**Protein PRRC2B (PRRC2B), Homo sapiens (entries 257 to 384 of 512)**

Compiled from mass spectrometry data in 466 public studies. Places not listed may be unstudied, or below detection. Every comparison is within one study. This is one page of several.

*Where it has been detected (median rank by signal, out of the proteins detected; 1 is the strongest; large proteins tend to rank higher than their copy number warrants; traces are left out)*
• glioblastoma cells — rank 4200 of 7200 (3 studies, 1600 to 4800)
• pancreas — rank 3900 of 6200 (1 study)
• transplanted colon organoids — rank 4100 of 6700 (1 study)
• HEK293T cells (Homo sapiens with Severe acute respiratory syndrome coronavirus 2) — rank 3600 of 5200 (1 study)
• LPS141 cells — rank 4500 of 8200 (1 study)
• OVCAR-3 cells — rank 4700 of 8700 (2 studies, 4300 to 5000)
• HMy2.C1R cells — rank 4500 of 7700 (1 study)
• neurons — rank 3900 of 5800 (1 study)
• ovarian tumor — rank 4400 of 7300 (1 study)
• endothelial colony forming cells — rank 4700 of 8300 (1 study)
• SK-MEL-2 cells — rank 4200 of 6600 (1 study)
• Calu-3 cells (Homo sapiens with Severe acute respiratory syndrome coronavirus 2) — rank 4500 of 7400 (2 studies, 3800 to 5100)
• umbilical vein endothelial cells — rank 4200 of 6500 (1 study)
• RS4;11 cells — rank 4000 of 5800 (1 study)
• CD34+ hematopoietic stem/progenitor cells — rank 4400 of 7000 (1 study)
• cultured cancer cells — rank 4800 of 8300 (1 study)
• double-positive cells — rank 4000 of 5800 (1 study)
• CD4+ T cells — rank 4600 of 7700 (2 studies, 4300 to 5000)
• NCI-H2030 cells — rank 4800 of 7900 (1 study)
• HepG2 cells — rank 4900 of 8200 (9 studies, middle half 3500 to 5200)
• colon cancer cells — rank 4200 of 6100 (1 study)
• prefrontal cortex — rank 5000 of 8500 (1 study)
• NCI-H1975 cells — rank 4900 of 7900 (1 study)
• head and neck squamous cell carcinoma tumor — rank 5200 of 9200 (1 study)
• lung — rank 5100 of 8800 (1 study)
• organotypic epidermis — rank 4500 of 6700 (1 study)
• U1 cells (Homo sapiens with Human immunodeficiency virus 1) — rank 4500 of 6400 (1 study)
• breast tumor — rank 4600 of 6700 (1 study)
• PC-3 cells — rank 4900 of 7600 (3 studies, 1800 to 5000)
• GAMG cells — rank 4700 of 7000 (2 studies, 4600 to 4900)
• prostate cancer organoids — rank 4800 of 7100 (1 study)
• articular chondrocytes — rank 4900 of 7200 (1 study)
• iPSC-derived dopaminergic neurons — rank 5900 of 8800 (1 study)
• SNU-C5 cells (Homo sapiens with Escherichia coli) — rank 6200 of 9100 (1 study)
• colorectal tumor — rank 6900 of 10000 (1 study)

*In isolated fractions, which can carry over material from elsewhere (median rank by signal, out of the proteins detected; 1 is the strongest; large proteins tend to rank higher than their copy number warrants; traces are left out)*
• HEK293 cells, polysome fractions 11-20 — rank 520 of 2300 (1 study)
• fibroblasts, organelles (Homo sapiens with Murine respirovirus) — rank 970 of 6700 (1 study)
• fibroblasts, organelles — rank 1100 of 6700 (1 study)
• fibroblasts, nucleus (Homo sapiens with Murine respirovirus) — rank 1400 of 6600 (1 study)
• fibroblasts, nucleus — rank 1500 of 6600 (1 study)
• fibroblasts, cytosol — rank 1600 of 6100 (1 study)
• fibroblasts, cytosol (Homo sapiens with Murine respirovirus) — rank 1800 of 5900 (1 study)

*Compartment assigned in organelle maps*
• nucleus — U2OS cells, NCI-H1568 cells, NCI-H1975 cells, NCI-H2009 cells, NCI-H727 cells

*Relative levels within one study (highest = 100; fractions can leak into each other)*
• SU.86.86 cells 100, KYSE-270 cells 79, COR-L24 cells 39, TT cells 36
• CAL-33 cells 100, HEK293T cells 93, SK-N-AS cells 64, Jurkat cells 31
• MCF7 cells 100, BLM cells 97, SK-MEL-2 cells 91, SK-MEL-147 cells 88, down to K562 cells 40
• PANC-1 cells 100, Panc 10.05 cells 73, MIA PaCa-2 cells 69, HPAC cells 59, down to AsPC-1 cells 28
• fractions of neural stem cells: cytosol 100, whole 82, nucleus 36

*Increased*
• human A1847 ovarian cancer cells; dBET6-resistant vs parental: 1.8x (n=4)
• primary B cells isolated from human peripheral blood and cultured; EBV infection (2 days) vs uninfected: 2x (n=3)
• primary B cells isolated from human peripheral blood and cultured; EBV infection (4 days) vs uninfected: 2.4x (n=3)
• primary B cells isolated from human peripheral blood and cultured; EBV infection (7 days) vs uninfected: 1.8x (n=3)
• primary B cells isolated from human peripheral blood and cultured; EBV infection (14 days) vs uninfected: 1.4x (n=3)
• human H9 embryonic stem cells grown on Matrigel after passage on mouse feeder fibroblasts; DAP5 shRNA knockdown vs non-targeting shRNA: 1.6x (n=4)
• FACS-sorted erythroid cells from in vitro differentiation of human CD34+ hematopoietic stem and progenitor cells; orthochromatic stage vs polychromatophilic stage: 3.6x (n=4)
• human Hap1 cells; chloroquine vs untreated, both DDI2 knockout: 1.3x (n=2)
• urea-soluble insoluble fraction of human HEK293 cells transfected with huntingtin exon 1 constructs; Httex1 72Q vs Httex1 16Q: 120x (n=3)
• urea-soluble insoluble fraction of human HEK293 cells transfected with huntingtin exon 1 constructs; Httex1 72Q-GFP vs GFP alone: 64x (n=3)
• human HEK-293 cells with a doxycycline-inducible GFP-TDP-43 wild type transgene; doxycycline induction of GFP-TDP-43 wild type vs uninduced: 1.5x (n=4)
• immature hepatocytes (day 16 of differentiation) derived from human embryonic stem cells; HNF4A DNA-binding domain deletion vs wild type, at day 16: quantified only in Day 16 DBD mutant (n=4)
• human HFFF-TERT fibroblasts; MG132 (from 2 h after infection) vs no MG132, in vaccinia virus infection at 12 h: 1.3x (n=3)
• human hiPSC-derived Ngn2-induced neurons vs human hiPSCs; Ngn2-induced neurons (18 days) vs hiPSCs: 1.6x (n=2)
• H9 human embryonic stem cells differentiating into induced neurons by NGN2 induction; day 4 vs day 0 of neuronal differentiation: 1.5x (n=2)
• H9 human embryonic stem cells differentiating into induced neurons by NGN2 induction; day 6 vs day 0 of neuronal differentiation: 1.4x (n=2)
• H9 human embryonic stem cells differentiating into induced neurons by NGN2 induction; day 12 vs day 0 of neuronal differentiation: 1.5x (n=2)
• human induced pluripotent stem cells differentiated into keratinocytes in culture; passage 0 vs day 17 of differentiation: 2x (n=5)
• human Ff-I01 iPSCs differentiated into hepatocyte-like cells in 2D culture; day 4 of differentiation vs day 0 iPSCs: 1.3x (n=2)
• human JMSU1 bladder cancer cells; erdafitinib-resistant vs parental: 1.6x (n=3)
• human K029A melanoma cells; chronic BRAF-inhibitor resistant vs parental, both DMSO-treated: 1.7x (n=3)
• early-stage non-small cell lung cancer tumours; squamous cell carcinoma vs adenocarcinoma: 1.3x (n=32)
• human PaTu-8988T pancreatic cancer cells; 5 uM brequinar (24 h) vs DMSO: 1.4x (n=3)
• human RD embryonal rhabdomyosarcoma cells; STAU1 knockdown vs control: 1.6x (n=3)
• human SH-SY5Y neuroblastoma cells; differentiated vs undifferentiated, wild type: 1.6x (n=3)
• human SK-N-BE2 neuroblastoma cells; VZV infection (22 h) vs uninfected: 1.8x (n=4)
• human SK-N-BE2 neuroblastoma cells; VZV infection (30 h) vs uninfected: 1.7x (n=4)
• human umbilical vein endothelial cells (HUVEC) cultured under flow or static conditions; oscillatory shear stress vs static: 1.5x (n=4)

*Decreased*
• human 22Rv1 prostate cancer cells vs human RWPE-1 benign prostate epithelial cells; 22Rv1 prostate cancer cells vs benign RWPE-1 cells, both in MEM: 1.7x (n=3)
• brain organoids derived from human induced pluripotent stem cells; prototypic OROV BeAn infection vs mock: quantified only in Mock (n=3)
• 10-week cortical organoids differentiated from human induced pluripotent stem cells vs human induced pluripotent stem cells (UCLiOO017-A-1 line); cortical organoids (IDMA medium) vs undifferentiated iPSCs: 4.2x (n=3)
• 10-week cortical organoids differentiated from human induced pluripotent stem cells vs human induced pluripotent stem cells (UCLiOO017-A-1 line); cortical organoids (BrainPhys medium) vs undifferentiated iPSCs: 9.7x (n=3)
• patient-derived GNS166 glioma stem cells cultured as adherent neural stem cell cultures; 5 µM FRB56 vs untreated: 1.5x (n=4)
• human HEK293 cells; MRPS27 knockout vs wild type: 1.8x (n=4)
• human HEK293 cells; MRPS31 knockout vs wild type: 1.6x (n=4)
• human HEK293T cells; DMAC1 knockout vs wild type: 1.7x (n=3)
• human HEK293T cells; NDUFAF4 knockout vs wild type: 1.7x (n=3)
• human HEK293T cells; NDUFB10 knockout vs wild type: 1.6x (n=3)
• human HEK293T cells; 10-fold excess cysteine vs complete medium (24 h): 1.5x (n=4)
• CD34-positive hematopoietic stem cells from mobilized peripheral blood of healthy donors, expanded in vitro; 14 days on 2D polystyrene vs day 0: 1.7x (n=4)
• CD34-positive hematopoietic stem cells from mobilized peripheral blood of healthy donors, expanded in vitro; 14 days on 3D PDMS scaffolds vs day 0: 1.7x (n=4)
• human HT-1080 cells; PSTK knockout vs wild type, both treated with BSO: 1.6x (n=5)
• induced hepatocytes differentiated from human iPSCs in culture vs human induced pluripotent stem cells; induced hepatocytes vs iPSCs, both control: 2.2x (n=5)
• human iPSC-derived cells carrying doxycycline-inducible NGN2, cultured feeder-free; day 14 of neuronal induction vs undifferentiated iPSCs: 1.5x (n=3)
• human iPSC-derived cardiomyocytes; day 60 vs day 5 of maturation, wild type: quantified only in WT day 5 (n=3)
• human iPSC-derived cardiomyocytes; day 60 vs day 5 of maturation, cTnC D65A mutant: 4.9x (n=3)
• human induced pluripotent stem cells differentiated into keratinocytes in culture; day 17 of differentiation vs day 0: 1.8x (n=5)
• human KOLF2.1J iPSCs differentiated into neurons in culture; day 28 of neuronal differentiation vs undifferentiated iPSCs: 1.5x (n=5)
• human NGN3-inducible iPSC-derived neurons (NGN3m line) differentiated in culture; day 5 vs day 0 of doxycycline-induced NGN3 differentiation: 1.6x (n=3)
• human iPSC-derived (KOLF2.1J) neurons differentiated for 21 days; H1N1 (MOI 5, 48 h) vs mock infection: 2.2x (n=3)
• human iPSC-derived (KOLF2.1J) neurons differentiated for 21 days; H1N1 (MOI 5, 5 days) vs mock infection: 2.3x (n=3)
• human iPSC-derived (KOLF2.1J) neurons differentiated for 21 days; HSV-1 (MOI 0.1, 5 days) vs mock infection: 2.5x (n=3)
• human iPSC-derived (KOLF2.1J) neurons differentiated for 21 days; HSV-1 (MOI 1, 5 days) vs mock infection: 3x (n=3)
• human Ff-I01 iPSCs differentiated into hepatocyte-like cells in 2D culture; day 7 of differentiation vs day 0 iPSCs: 1.3x (n=3)
• human Ff-I01 iPSCs differentiated into hepatocyte-like cells in 2D culture; day 17 of differentiation vs day 0 iPSCs: 1.7x (n=2)
• iPSC-derived kidney organoids at day 20 of differentiation; hypoxia (1% O2, 48 h) vs normoxia at day 20: 2x (n=4)
• human LNCaP cells; compound T (48 h) vs DMSO: 2.8x (n=3)
• human MCF-7 breast cancer cells FACS-sorted from 3D spheroids; co-culture with neural progenitor cells vs spheroids alone: 1.4x (n=4)
• human MCF7 breast cancer cells; STARD7 shRNA knockdown vs control shRNA: 2.2x (n=3)
• human MCF7 breast cancer cells; long-term estrogen-deprived (LTED) cells in their own estrogen-free medium vs parental cells in normal medium: 1.6x (n=3)
• human MCF7 breast cancer cells; long-term estrogen deprivation vs parental regular medium: 2.1x (n=3)
• human NCI-H660 cells; compound T (48 h) vs DMSO: 1.6x (n=3)
• human PC3 prostate cancer cells vs human RWPE-1 benign prostate epithelial cells; PC3 prostate cancer cells vs benign RWPE-1 cells, both in MEM: 2.1x (n=3)
• human PC3 cells; compound T (48 h) vs DMSO: 1.8x (n=3)
• human ReNcell neural stem cells differentiated into neurons; day 3 vs day 0 of neuronal induction, 2D culture: 1.6x (n=2)
• human ReNcell neural stem cells differentiated into neurons; day 8 vs day 0 of neuronal induction, 2D culture: 1.7x (n=2)
• human ReNcell neural stem cells differentiated into neurons; day 18 vs day 0 of neuronal induction, 2D culture: 1.8x (n=2)
• human ReNcell neural stem cells differentiated into neurons; day 3 vs day 0 of neuronal induction, 3D culture: 1.8x (n=2); this study has 2 more such comparisons
• human RWPE-1 benign prostate epithelial cells; KSFM vs MEM culture medium in RWPE-1 cells: 1.6x (n=3)
• in vitro differentiated human SGBS adipocytes; 10 µM TBBPA vs DMSO (8 days): 1.7x (n=4)
• human SH-SY5Y neuroblastoma cells; FT671 vs DMSO, undifferentiated: 1.5x (n=3)
• human SW1222 colorectal cancer cells; hypoxia vs normoxia, both at pH 6.4: 2.2x (n=3)
• PMA-differentiated human THP-1 macrophages; MVA infection (12 h) vs mock-infected (12 h): 1.6x (n=2)
• PMA-differentiated human THP-1 macrophages; MVA infection with cytosine arabinoside (12 h) vs mock-infected (12 h): 1.6x (n=2)

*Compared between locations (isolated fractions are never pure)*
• Homo sapiens; HCT116 vs HCT15 cells, both with BSA vehicle: 1.9x lower (n=6)
• human HEK293T cells expressing cleavable epitope-tagged REEP5; microsomes vs cell lysate: 1.3x lower (n=3)
• Homo sapiens; HUVECs vs iPSCs: 1.7x higher (n=3)
• Homo sapiens iPSC-derived cortical neurons; neurites vs somata, wild-type ZNF804A: 1.6x lower (n=5)
• Homo sapiens; liver sinusoidal endothelial cells vs hepatocytes: 5.2x higher (n=3)
• human neural stem cells; nucleus vs whole cell input: 2.1x lower (n=4)